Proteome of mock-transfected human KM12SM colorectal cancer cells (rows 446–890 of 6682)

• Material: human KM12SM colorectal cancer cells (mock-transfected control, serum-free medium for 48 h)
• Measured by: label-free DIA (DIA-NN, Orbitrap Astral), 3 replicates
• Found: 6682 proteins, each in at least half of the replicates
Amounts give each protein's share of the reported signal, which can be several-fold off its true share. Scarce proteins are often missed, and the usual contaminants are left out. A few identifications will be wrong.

Tyrosine--tRNA ligase, cytoplasmic (YARS1): 0.043%; Glutathione synthetase (GSS): 0.043%; N-acetylneuraminate-9-phosphate synthase (NANS): 0.043%; 3-beta-hydroxysteroid-Delta(8),Delta(7)-isomerase (EBP): 0.043%; 3-hydroxyacyl-CoA dehydrogenase type-2 (HSD17B10): 0.043%; eIF5-mimic protein 1 (BZW2): 0.043%; Medium-chain specific acyl-CoA dehydrogenase, mitochondrial (ACADM): 0.043%; Transcription factor BTF3 (BTF3): 0.043%; Band 4.1-like protein 2 (EPB41L2): 0.043%; Coactosin-like protein (COTL1): 0.042%; Histone deacetylase 1 (HDAC1): 0.042%; Calcyclin-binding protein (CACYBP): 0.042%; Eukaryotic translation initiation factor 3 subunit E (EIF3E): 0.042%; Cytoplasmic dynein 1 heavy chain 1 (DYNC1H1): 0.042%; ADP-ribosylation factor 5 (ARF5): 0.042%; Eukaryotic translation initiation factor 3 subunit B (EIF3B): 0.042%; Actin-related protein 2/3 complex subunit 3 (ARPC3): 0.042%; 14-3-3 protein eta (YWHAH): 0.042%.
Beta-hexosaminidase subunit beta (HEXB): 0.042%; Spectrin alpha chain, non-erythrocytic 1 (SPTAN1): 0.042%; Protein diaphanous homolog 1 (DIAPH1): 0.041%; Activated RNA polymerase II transcriptional coactivator p15 (SUB1): 0.041%; S-methyl-5'-thioadenosine phosphorylase (MTAP): 0.041%; RNA-splicing ligase RtcB homolog (RTCB): 0.041%; CYFIP-related Rac1 interactor B (CYRIB): 0.041%; ELAV-like protein 1 (ELAVL1): 0.041%; Threonine--tRNA ligase 1, cytoplasmic (TARS1): 0.041%; Proteasome subunit alpha type-6 (PSMA6): 0.041%; Actin-related protein 2/3 complex subunit 2 (ARPC2): 0.041%; Trifunctional enzyme subunit beta, mitochondrial (HADHB): 0.041%; ATPase family AAA domain-containing protein 3B (ATAD3B): 0.041%; Aminopeptidase B (RNPEP): 0.041%; Nascent polypeptide-associated complex subunit alpha, muscle-specific form (NACA): 0.04%; Tetraspanin-8 (TSPAN8): 0.04%; Pre-mRNA-processing factor 19 (PRPF19): 0.04%; Stomatin-like protein 2, mitochondrial (STOML2): 0.04%.
Trifunctional purine biosynthetic protein adenosine-3 (GART): 0.04%; Serine/threonine-protein phosphatase 2A catalytic subunit alpha isoform (PPP2CA): 0.04%; Annexin A11 (ANXA11): 0.04%; Elongation factor 1-delta (EEF1D): 0.04%; Fascin (FSCN1): 0.04%; Eukaryotic translation initiation factor 3 subunit I (EIF3I): 0.04%; SAP domain-containing ribonucleoprotein (SARNP): 0.04%; Bifunctional glutamate/proline--tRNA ligase (EPRS1): 0.039%; Asparagine--tRNA ligase, cytoplasmic (NARS1): 0.039%; Ubiquitin-conjugating enzyme E2 L3 (UBE2L3): 0.039%; Spermidine synthase (SRM): 0.039%; Ras-related protein Rab-14 (RAB14): 0.039%; ATP synthase F(0) complex subunit g, mitochondrial (ATP5MG): 0.039%; RNA-binding protein 8A (RBM8A): 0.039%; Protein RCC2 (RCC2): 0.039%; NEDD8-conjugating enzyme Ubc12 (UBE2M): 0.039%; Chromobox protein homolog 3 (CBX3): 0.039%; Proteasome subunit alpha type-5 (PSMA5): 0.039%.
ATP-dependent RNA helicase DDX1 (DDX1): 0.039%; Leucine--tRNA ligase, cytoplasmic (LARS1): 0.039%; 3'(2'),5'-bisphosphate nucleotidase 1 (BPNT1): 0.039%; Heterogeneous nuclear ribonucleoprotein A/B (HNRNPAB): 0.038%; U6 snRNA-associated Sm-like protein LSm4 (LSM4): 0.038%; Protein arginine N-methyltransferase 1 (PRMT1): 0.038%; Translocon-associated protein subunit alpha (SSR1): 0.038%; Integrin alpha-6 (ITGA6): 0.038%; Engulfment and cell motility protein 3 (ELMO3): 0.038%; DnaJ homolog subfamily A member 2 (DNAJA2): 0.038%; Nicotinamide phosphoribosyltransferase (NAMPT): 0.038%; GTP:AMP phosphotransferase AK3, mitochondrial (AK3): 0.038%; Gamma-aminobutyric acid receptor-associated protein-like 2 (GABARAPL2): 0.038%; Coatomer subunit epsilon (COPE): 0.038%; Acylamino-acid-releasing enzyme (APEH): 0.038%; Thioredoxin-related transmembrane protein 1 (TMX1): 0.038%; 28 kDa heat- and acid-stable phosphoprotein (PDAP1): 0.038%; Gamma-glutamylcyclotransferase (GGCT): 0.037%.
S-adenosylmethionine synthase isoform type-2 (MAT2A): 0.037%; Nucleolar RNA helicase 2 (DDX21): 0.037%; Far upstream element-binding protein 2 (KHSRP): 0.037%; Glucosamine-6-phosphate deaminase 1 (GNPDA1): 0.037%; Protein THEM6 (THEM6): 0.037%; Growth hormone-inducible transmembrane protein (GHITM): 0.037%; Phytanoyl-CoA dioxygenase, peroxisomal (PHYH): 0.037%; Heterogeneous nuclear ribonucleoprotein L (HNRNPL): 0.037%; Eukaryotic translation initiation factor 3 subunit A (EIF3A): 0.037%; Lysosome membrane protein 2 (SCARB2): 0.037%; Serine/arginine-rich splicing factor 6 (SRSF6): 0.036%; Voltage-gated monoatomic cation channel TMEM109 (TMEM109): 0.036%; Eukaryotic translation initiation factor 2 subunit 2 (EIF2S2): 0.036%; Glutamine--fructose-6-phosphate aminotransferase [isomerizing] 1 (GFPT1): 0.036%; DnaJ homolog subfamily C member 8 (DNAJC8): 0.036%; Carbonic anhydrase 2 (CA2): 0.036%; Protein ERGIC-53 (LMAN1): 0.036%; Eukaryotic peptide chain release factor subunit 1 (ETF1): 0.036%.
Pre-mRNA-processing-splicing factor 8 (PRPF8): 0.036%; Kinesin-1 heavy chain (KIF5B): 0.035%; Heterochromatin protein 1-binding protein 3 (HP1BP3): 0.035%; Kinesin-like protein KIFC1 (KIFC1): 0.035%; Lamin-B2 (LMNB2): 0.035%; Poly [ADP-ribose] polymerase 1 (PARP1): 0.035%; Eukaryotic peptide chain release factor GTP-binding subunit ERF3A (GSPT1): 0.035%; Heterogeneous nuclear ribonucleoprotein A0 (HNRNPA0): 0.035%; Hypoxanthine-guanine phosphoribosyltransferase (HPRT1): 0.035%; 26S proteasome regulatory subunit 4 (PSMC1): 0.035%; Nuclear autoantigenic sperm protein (NASP): 0.035%; Eukaryotic translation initiation factor 4E (EIF4E): 0.035%; Proteasome subunit alpha type-2 (PSMA2): 0.035%; Interleukin enhancer-binding factor 2 (ILF2): 0.035%; Tubulin-specific chaperone A (TBCA): 0.035%; Thioredoxin domain-containing protein 5 (TXNDC5): 0.034%; Vacuolar protein sorting-associated protein 26A (VPS26A): 0.034%; Protein mago nashi homolog (MAGOH/MAGOHB): 0.034%.
Eukaryotic translation initiation factor 3 subunit C (EIF3C): 0.034%; GTPase KRas (KRAS): 0.034%; Protein SGT1 homolog (SUGT1): 0.034%; ADP-ribosylation factor 6 (ARF6): 0.034%; U2 small nuclear ribonucleoprotein A' (SNRPA1): 0.034%; Erlin-2 (ERLIN2): 0.034%; cAMP-dependent protein kinase type II-alpha regulatory subunit (PRKAR2A): 0.034%; Hexokinase-1 (HK1): 0.034%; Eukaryotic translation initiation factor 3 subunit K (EIF3K): 0.034%; 26S proteasome non-ATPase regulatory subunit 6 (PSMD6): 0.034%; Phenylalanine--tRNA ligase alpha subunit (FARSA): 0.034%; Isocitrate dehydrogenase [NAD] subunit alpha, mitochondrial (IDH3A): 0.033%; Protein transport protein Sec61 subunit beta (SEC61B): 0.033%; 26S proteasome non-ATPase regulatory subunit 3 (PSMD3): 0.033%; Malectin (MLEC): 0.033%; Ornithine aminotransferase, mitochondrial (OAT): 0.033%; ATP-binding cassette sub-family E member 1 (ABCE1): 0.033%; Succinyl-CoA:3-ketoacid coenzyme A transferase 1, mitochondrial (OXCT1): 0.033%.
Cytosolic acyl coenzyme A thioester hydrolase (ACOT7): 0.033%; Thiosulfate sulfurtransferase (TST): 0.033%; Glycogen phosphorylase, liver form (PYGL): 0.033%; RNA cytidine acetyltransferase (NAT10): 0.033%; Annexin A7 (ANXA7): 0.033%; Transcription factor BTF3 homolog 4 (BTF3L4): 0.033%; Isoleucine--tRNA ligase, cytoplasmic (IARS1): 0.032%; Apoptosis-inducing factor 1, mitochondrial (AIFM1): 0.032%; Ubiquitin-conjugating enzyme E2 K (UBE2K): 0.032%; GRIP and coiled-coil domain-containing protein 1 (GCC1): 0.032%; MARCKS-related protein (MARCKSL1): 0.032%; Transmembrane emp24 domain-containing protein 5 (TMED5): 0.032%; Aspartyl/asparaginyl beta-hydroxylase (ASPH): 0.032%; NADH dehydrogenase [ubiquinone] 1 alpha subcomplex assembly factor 2 (NDUFAF2): 0.032%; Eukaryotic translation initiation factor 3 subunit D (EIF3D): 0.032%; Alpha-aminoadipic semialdehyde dehydrogenase (ALDH7A1): 0.032%; Acyl-protein thioesterase 1 (LYPLA1): 0.032%; S-adenosylhomocysteine hydrolase-like protein 1 (AHCYL1): 0.032%.
Protein diaphanous homolog 3 (DIAPH3): 0.032%; Peptidyl-prolyl cis-trans isomerase D (PPID): 0.032%; Asparagine synthetase [glutamine-hydrolyzing] (ASNS): 0.032%; Eukaryotic translation initiation factor 3 subunit G (EIF3G): 0.032%; Serpin H1 (SERPINH1): 0.032%; Delta-1-pyrroline-5-carboxylate synthase (ALDH18A1): 0.032%; NADPH--cytochrome P450 reductase (POR): 0.031%; Splicing factor 3B subunit 1 (SF3B1): 0.031%; Methylosome protein WDR77 (WDR77): 0.031%; MICOS complex subunit MIC60 (IMMT): 0.031%; Glutaredoxin-3 (GLRX3): 0.031%; Coatomer subunit zeta-1 (COPZ1): 0.031%; Large ribosomal subunit protein eL32 (RPL32): 0.031%; Double-stranded RNA-specific adenosine deaminase (ADAR): 0.031%; Kelch-like ECH-associated protein 1 (KEAP1): 0.031%; Serine/arginine-rich splicing factor 9 (SRSF9): 0.031%; Poly(U)-binding-splicing factor PUF60 (PUF60): 0.031%; Sorting nexin-3 (SNX3): 0.031%.
26S proteasome non-ATPase regulatory subunit 7 (PSMD7): 0.031%; Histidine--tRNA ligase, cytoplasmic (HARS1): 0.031%; Actin-related protein 2/3 complex subunit 5 (ARPC5): 0.03%; Calpain small subunit 1 (CAPNS1): 0.03%; Eukaryotic translation initiation factor 5A-1 (EIF5A): 0.03%; Nucleolar protein 56 (NOP56): 0.03%; Destrin (DSTN): 0.03%; V-type proton ATPase catalytic subunit A (ATP6V1A): 0.03%; Actin-related protein 3 (ACTR3): 0.03%; 28S rRNA (cytosine(4447)-C(5))-methyltransferase (NOP2): 0.03%; Pterin-4-alpha-carbinolamine dehydratase (PCBD1): 0.03%; General transcription factor II-I (GTF2I): 0.03%; 2',3'-cyclic-nucleotide 3'-phosphodiesterase (CNP): 0.03%; Aldehyde dehydrogenase, dimeric NADP-preferring (ALDH3A1): 0.03%; Transmembrane emp24 domain-containing protein 4 (TMED4): 0.029%; 26S proteasome regulatory subunit 6A (PSMC3): 0.029%; NADH-cytochrome b5 reductase 3 (CYB5R3): 0.029%; 26S proteasome regulatory subunit 8 (PSMC5): 0.029%.
Stalled ribosome sensor GCN1 (GCN1): 0.029%; CD44 antigen (CD44): 0.029%; Vigilin (HDLBP): 0.029%; Pyrroline-5-carboxylate reductase 2 (PYCR2): 0.029%; Argininosuccinate synthase (ASS1): 0.029%; Catenin alpha-1 (CTNNA1): 0.029%; Dipeptidyl peptidase 4 (DPP4): 0.029%; Mitochondrial import receptor subunit TOM70 (TOMM70): 0.029%; RNA-binding protein Raly (RALY): 0.029%; DNA damage-binding protein 2 (DDB2): 0.029%; ATPase GET3 (GET3): 0.029%; Splicing factor 3B subunit 2 (SF3B2): 0.029%; Dihydrolipoyllysine-residue acetyltransferase component of pyruvate dehydrogenase complex, mitochondrial (DLAT): 0.029%; Translationally-controlled tumor protein (TPT1): 0.029%; Cytochrome b-c1 complex subunit Rieske, mitochondrial (UQCRFS1): 0.029%; Vesicle-trafficking protein SEC22b (SEC22B): 0.029%; Alpha-endosulfine (ENSA): 0.029%; Signal peptide peptidase (HM13): 0.028%.
NADP-dependent malic enzyme (ME1): 0.028%; Cytoskeleton-associated protein 4 (CKAP4): 0.028%; Heterogeneous nuclear ribonucleoprotein U-like protein 2 (HNRNPUL2): 0.028%; Ubiquitin-like protein NEDD8 (NEDD8): 0.028%; 26S proteasome non-ATPase regulatory subunit 11 (PSMD11): 0.028%; Retinaldehyde dehydrogenase 3 (ALDH1A3): 0.028%; Putative RNA-binding protein Luc7-like 2 (LUC7L2): 0.028%; Ribosomal protein eL42-like (RPL36AL): 0.028%; Large ribosomal subunit protein eL31 (RPL31): 0.028%; Solute carrier family 12 member 2 (SLC12A2): 0.028%; Nesprin-1 (SYNE1): 0.028%; GrpE protein homolog 1, mitochondrial (GRPEL1): 0.028%; Prosaposin (PSAP): 0.028%; SRA stem-loop-interacting RNA-binding protein, mitochondrial (SLIRP): 0.028%; Spermatid perinuclear RNA-binding protein (STRBP): 0.028%; Aspartate--tRNA ligase, cytoplasmic (DARS1): 0.028%; F-actin-uncapping protein LRRC16A (CARMIL1): 0.028%; Telomerase RNA component interacting RNase (TRIR): 0.028%.
THO complex subunit 4 (ALYREF): 0.028%; ATP-dependent 6-phosphofructokinase, muscle type (PFKM): 0.028%; Protein S100-A13 (S100A13): 0.028%; Splicing factor 3A subunit 1 (SF3A1): 0.028%; MICOS complex subunit MIC19 (CHCHD3): 0.028%; Very-long-chain (3R)-3-hydroxyacyl-CoA dehydratase 3 (HACD3): 0.028%; Prolyl endopeptidase (PREP): 0.028%; Far upstream element-binding protein 3 (FUBP3): 0.028%; NAD(P) transhydrogenase, mitochondrial (NNT): 0.028%; Anterior gradient protein 3 (AGR3): 0.028%; Copine-3 (CPNE3): 0.028%; CAAX prenyl protease 1 homolog (ZMPSTE24): 0.028%; V-type proton ATPase subunit E 1 (ATP6V1E1): 0.027%; TAR DNA-binding protein 43 (TARDBP): 0.027%; Neutral amino acid transporter B(0) (SLC1A5): 0.027%; Eukaryotic translation initiation factor 3 subunit L (EIF3L): 0.027%; Septin-2 (SEPTIN2): 0.027%; Translin (TSN): 0.027%.
Succinate dehydrogenase [ubiquinone] flavoprotein subunit, mitochondrial (SDHA): 0.027%; Ubiquitin-conjugating enzyme E2 variant 1 (UBE2V1): 0.027%; E3 SUMO-protein ligase RanBP2 (RANBP2): 0.027%; Proteasome activator complex subunit 3 (PSME3): 0.027%; Myeloid-derived growth factor (MYDGF): 0.027%; Monocarboxylate transporter 1 (SLC16A1): 0.027%; Coatomer subunit beta (COPB1): 0.027%; Heat shock 70 kDa protein 4L (HSPA4L): 0.027%; Omega-amidase NIT2 (NIT2): 0.027%; Syntenin-1 (SDCBP): 0.027%; BUB3-interacting and GLEBS motif-containing protein ZNF207 (ZNF207): 0.027%; Vesicle-associated membrane protein-associated protein A (VAPA): 0.027%; Cysteine--tRNA ligase, cytoplasmic (CARS1): 0.027%; Testin (TES): 0.027%; Alpha-centractin (ACTR1A): 0.027%; RNA-binding protein with serine-rich domain 1 (RNPS1): 0.027%; Calumenin (CALU): 0.027%; tRNA methyltransferase 10 homolog C (TRMT10C): 0.027%.
Serrate RNA effector molecule homolog (SRRT): 0.027%; Coatomer subunit gamma-1 (COPG1): 0.027%; CD166 antigen (ALCAM): 0.027%; Serine--tRNA ligase, cytoplasmic (SARS1): 0.027%; Proteasome subunit beta type-6 (PSMB6): 0.027%; Serine-threonine kinase receptor-associated protein (STRAP): 0.027%; Ras-related protein Rab-35 (RAB35): 0.027%; Cell division control protein 42 homolog (CDC42): 0.027%; 26S proteasome non-ATPase regulatory subunit 8 (PSMD8): 0.027%; Src substrate cortactin (CTTN): 0.027%; Amidophosphoribosyltransferase (PPAT): 0.026%; Protein transport protein Sec61 subunit alpha isoform 1 (SEC61A1): 0.026%; Cullin-associated NEDD8-dissociated protein 1 (CAND1): 0.026%; Mitochondrial import inner membrane translocase subunit TIM44 (TIMM44): 0.026%; Serine/threonine-protein phosphatase PP1-alpha catalytic subunit (PPP1CA): 0.026%; DNA topoisomerase 1 (TOP1): 0.026%; Ras-related protein Rab-10 (RAB10): 0.026%; Mitochondrial 2-oxoglutarate/malate carrier protein (SLC25A11): 0.026%.
Myb-binding protein 1A (MYBBP1A): 0.026%; Eukaryotic translation initiation factor 1A, X-chromosomal (EIF1AX): 0.026%; Myosin regulatory light polypeptide 9 (MYL9): 0.026%; Delta(14)-sterol reductase LBR (LBR): 0.026%; Band 4.1-like protein 1 (EPB41L1): 0.026%; Histone H1.10 (H1-10): 0.026%; 4-trimethylaminobutyraldehyde dehydrogenase (ALDH9A1): 0.026%; STE20-like serine/threonine-protein kinase (SLK): 0.026%; Small ribosomal subunit protein uS19 (RPS15): 0.026%; Polyadenylate-binding protein 4 (PABPC4): 0.026%; Immortalization up-regulated protein (IMUP): 0.026%; Very long-chain specific acyl-CoA dehydrogenase, mitochondrial (ACADVL): 0.026%; Eukaryotic translation initiation factor 3 subunit H (EIF3H): 0.026%; Replication protein A 70 kDa DNA-binding subunit (RPA1): 0.026%; Septin-9 (SEPTIN9): 0.026%; Dynamin-3 (DNM3): 0.025%; 26S proteasome regulatory subunit 7 (PSMC2): 0.025%; THO complex subunit 5 (THOC5): 0.025%.
Calpain-1 catalytic subunit (CAPN1): 0.025%; Paraspeckle component 1 (PSPC1): 0.025%; Quinone oxidoreductase (CRYZ): 0.025%; Density-regulated protein (DENR): 0.025%; Peroxisomal multifunctional enzyme type 2 (HSD17B4): 0.025%; Bcl-2-associated transcription factor 1 (BCLAF1): 0.025%; Ras-related protein Rab-25 (RAB25): 0.025%; Malignant T-cell-amplified sequence 1 (MCTS1): 0.025%; NHP2-like protein 1 (SNU13): 0.025%; Splicing factor 3B subunit 3 (SF3B3): 0.025%; Pyruvate dehydrogenase E1 component subunit beta, mitochondrial (PDHB): 0.025%; ATP synthase F(0) complex subunit e, mitochondrial (ATP5ME): 0.025%; Splicing factor 3B subunit 6 (SF3B6): 0.025%; Aldehyde dehydrogenase X, mitochondrial (ALDH1B1): 0.025%; Dehydrogenase/reductase SDR family member 6 (BDH2): 0.025%; Mitochondrial glutamate carrier 1 (SLC25A22): 0.025%; Guanine nucleotide-binding protein G(s) subunit alpha isoforms XLas (GNAS): 0.025%; Protein arginine N-methyltransferase 5 (PRMT5): 0.025%.
Ribosome-binding protein 1 (RRBP1): 0.025%; Inositol monophosphatase 1 (IMPA1): 0.025%; Unconventional myosin-Id (MYO1D): 0.025%; Ribonucleoside-diphosphate reductase subunit M2 (RRM2): 0.025%; Flavin reductase (NADPH) (BLVRB): 0.025%; Dynamin-2 (DNM2): 0.025%; Epoxide hydrolase 1 (EPHX1): 0.025%; Mitochondrial carrier homolog 2 (MTCH2): 0.025%; Thymocyte nuclear protein 1 (THYN1): 0.025%; Aminoacyl tRNA synthase complex-interacting multifunctional protein 1 (AIMP1): 0.025%; Isoleucine--tRNA ligase, mitochondrial (IARS2): 0.025%; Tubulin-folding cofactor B (TBCB): 0.025%; Polypeptide N-acetylgalactosaminyltransferase 3 (GALNT3): 0.025%; Methylcrotonoyl-CoA carboxylase beta chain, mitochondrial (MCCC2): 0.025%; Translocon-associated protein subunit delta (SSR4): 0.025%; Succinate--CoA ligase [ADP-forming] subunit beta, mitochondrial (SUCLA2): 0.024%; Glutamine--tRNA ligase (QARS1): 0.024%; ATP-dependent DNA helicase Q1 (RECQL): 0.024%.
AP-2 complex subunit beta (AP2B1): 0.024%; Rab-like protein 3 (RABL3): 0.024%; eIF5-mimic protein 2 (BZW1): 0.024%; Lon protease homolog, mitochondrial (LONP1): 0.024%; Tubulin--tyrosine ligase-like protein 12 (TTLL12): 0.024%; Vimentin (VIM): 0.024%; Rho guanine nucleotide exchange factor 1 (ARHGEF1): 0.024%; Alcohol dehydrogenase class-3 (ADH5): 0.024%; U1 small nuclear ribonucleoprotein C (SNRPC): 0.024%; Aldehyde dehydrogenase family 3 member A2 (ALDH3A2): 0.024%; 26S proteasome non-ATPase regulatory subunit 14 (PSMD14): 0.024%; N-alpha-acetyltransferase 50 (NAA50): 0.024%; E3 ubiquitin-protein ligase RNF123 (RNF123): 0.024%; Transmembrane emp24 domain-containing protein 7 (TMED7): 0.024%; Vacuolar protein sorting-associated protein VTA1 homolog (VTA1): 0.024%; Nuclear pore complex protein Nup155 (NUP155): 0.024%; H/ACA ribonucleoprotein complex subunit 1 (GAR1): 0.024%; MOB kinase activator 1B (MOB1B/MOB1A): 0.024%.
Ubiquitin carboxyl-terminal hydrolase 14 (USP14): 0.024%; Succinate dehydrogenase [ubiquinone] iron-sulfur subunit, mitochondrial (SDHB): 0.024%; Enoyl-CoA hydratase, mitochondrial (ECHS1): 0.024%; Ras-related protein Ral-B (RALB): 0.024%; Eukaryotic translation initiation factor 4H (EIF4H): 0.024%; Palmitoyl-protein thioesterase 1 (PPT1): 0.024%; Presequence protease, mitochondrial (PITRM1): 0.024%; 116 kDa U5 small nuclear ribonucleoprotein component (EFTUD2): 0.024%; Histone H1.0 (H1-0): 0.024%; Cytosolic non-specific dipeptidase (CNDP2): 0.024%; Septin-7 (SEPTIN7): 0.024%; Cytochrome b-c1 complex subunit 8 (UQCRQ): 0.023%; Putative nucleoside diphosphate kinase (NME2P1): 0.023%; Regulator of chromosome condensation (RCC1): 0.023%; Replication protein A 32 kDa subunit (RPA2): 0.023%; GDP-L-fucose synthase (GFUS): 0.023%; Mitochondrial proton/calcium exchanger protein (LETM1): 0.023%; Very-long-chain 3-oxoacyl-CoA reductase (HSD17B12): 0.023%.
Insulin-like growth factor 2 mRNA-binding protein 2 (IGF2BP2): 0.023%; Prefoldin subunit 2 (PFDN2): 0.023%; Glyoxylate reductase/hydroxypyruvate reductase (GRHPR): 0.023%; Endoplasmic reticulum resident protein 44 (ERP44): 0.023%; Annexin A4 (ANXA4): 0.023%; Splicing factor 3A subunit 2 (SF3A2): 0.023%; Guanine nucleotide-exchange factor SEC12 (PREB): 0.023%; Apoptosis inhibitor 5 (API5): 0.023%; DNA damage-binding protein 1 (DDB1): 0.023%; Tyrosine-protein kinase BAZ1B (BAZ1B): 0.023%; Macrophage-capping protein (CAPG): 0.023%; AP-1 complex subunit mu-2 (AP1M2): 0.023%; Talin-1 (TLN1): 0.023%; Importin subunit alpha-1 (KPNA2): 0.023%; Adenosine 3'-phospho 5'-phosphosulfate transporter 1 (SLC35B2): 0.023%; Alpha-2-macroglobulin-like protein 1 (A2ML1): 0.023%; Nuclear pore complex protein Nup93 (NUP93): 0.023%; Small nuclear ribonucleoprotein Sm D1 (SNRPD1): 0.023%.
Ran GTPase-activating protein 1 (RANGAP1): 0.023%; Reticulocalbin-1 (RCN1): 0.023%; Leucine-rich repeat-containing protein 47 (LRRC47): 0.023%; Isochorismatase domain-containing protein 1 (ISOC1): 0.022%; Acyl-coenzyme A thioesterase 9, mitochondrial (ACOT9): 0.022%; 26S proteasome non-ATPase regulatory subunit 2 (PSMD2): 0.022%; Protein DEK (DEK): 0.022%; Lymphokine-activated killer T-cell-originated protein kinase (PBK): 0.022%; Ribose-phosphate pyrophosphokinase 1 (PRPS1): 0.022%; U2 small nuclear ribonucleoprotein B'' (SNRPB2): 0.022%; Protein enabled homolog (ENAH): 0.022%; Eukaryotic translation initiation factor 3 subunit M (EIF3M): 0.022%; SHC-transforming protein 1 (SHC1): 0.022%; Programmed cell death protein 10 (PDCD10): 0.022%; Very-long-chain enoyl-CoA reductase (TECR): 0.022%; Thymidylate kinase (DTYMK): 0.022%; Coatomer subunit beta' (COPB2): 0.022%; GDP-mannose 4,6 dehydratase (GMDS): 0.022%.
Sorting nexin-6 (SNX6): 0.022%; Transducin beta-like protein 2 (TBL2): 0.022%; Methionine adenosyltransferase 2 subunit beta (MAT2B): 0.022%; Puromycin-sensitive aminopeptidase (NPEPPS): 0.022%; Serine/arginine-rich splicing factor 5 (SRSF5): 0.022%; Myosin regulatory light chain 12B (MYL12B/MYL12A): 0.022%; H/ACA ribonucleoprotein complex subunit 3 (NOP10): 0.022%; Tumor protein D54 (TPD52L2): 0.022%; Growth/differentiation factor 15 (GDF15): 0.022%; Cytosol aminopeptidase (LAP3): 0.022%; Protein phosphatase 3 catalytic subunit alpha (PPP3CA): 0.022%; 26S proteasome non-ATPase regulatory subunit 1 (PSMD1): 0.022%; Disintegrin and metalloproteinase domain-containing protein 9 (ADAM9): 0.022%; Structural maintenance of chromosomes protein 3 (SMC3): 0.022%; Glutamate--cysteine ligase catalytic subunit (GCLC): 0.022%; Pyrroline-5-carboxylate reductase 1, mitochondrial (PYCR1): 0.022%; Serine/threonine-protein phosphatase PP1-beta catalytic subunit (PPP1CB): 0.021%; Exportin-1 (XPO1): 0.021%.
Phosphatidylinositol 3-kinase catalytic subunit type 3 (PIK3C3): 0.021%; ATP synthase F(0) complex subunit j, mitochondrial (ATP5MJ): 0.021%; BAG family molecular chaperone regulator 2 (BAG2): 0.021%; Gelsolin (GSN): 0.021%; N-alpha-acetyltransferase 15, NatA auxiliary subunit (NAA15): 0.021%; Cleavage and polyadenylation specificity factor subunit 6 (CPSF6): 0.021%; Histone deacetylase complex subunit SAP18 (SAP18): 0.021%; 26S proteasome regulatory subunit 6B (PSMC4): 0.021%; Mesencephalic astrocyte-derived neurotrophic factor (MANF): 0.021%; Phospholipid phosphatase 2 (PLPP2): 0.021%; Transmembrane 9 superfamily member 4 (TM9SF4): 0.021%; Vacuolar protein sorting-associated protein 35 (VPS35): 0.021%; Large ribosomal subunit protein P2 (RPLP2): 0.021%; Ribosomal protein S6 kinase alpha-1 (RPS6KA1): 0.021%; Dolichyl-diphosphooligosaccharide--protein glycosyltransferase subunit STT3A (STT3A): 0.021%; General vesicular transport factor p115 (USO1): 0.021%; H/ACA ribonucleoprotein complex subunit 2 (NHP2): 0.021%; ADP-ribosylation factor-like protein 1 (ARL1): 0.021%.
Eukaryotic translation initiation factor 3 subunit F (EIF3F): 0.021%; Proteasome subunit beta type-5 (PSMB5): 0.021%; N(G),N(G)-dimethylarginine dimethylaminohydrolase 1 (DDAH1): 0.021%; Protein transport protein Sec23B (SEC23B): 0.021%; Pyruvate dehydrogenase E1 component subunit alpha, somatic form, mitochondrial (PDHA1): 0.021%; Bystin (BYSL): 0.021%; V-type proton ATPase subunit B, brain isoform (ATP6V1B2): 0.021%; EH domain-containing protein 4 (EHD4): 0.021%; Vesicle-fusing ATPase (NSF): 0.021%; Platelet-activating factor acetylhydrolase IB subunit beta (PAFAH1B1): 0.021%; Tricarboxylate transport protein, mitochondrial (SLC25A1): 0.021%; NADH dehydrogenase [ubiquinone] iron-sulfur protein 3, mitochondrial (NDUFS3): 0.021%; U5 small nuclear ribonucleoprotein 200 kDa helicase (SNRNP200): 0.021%.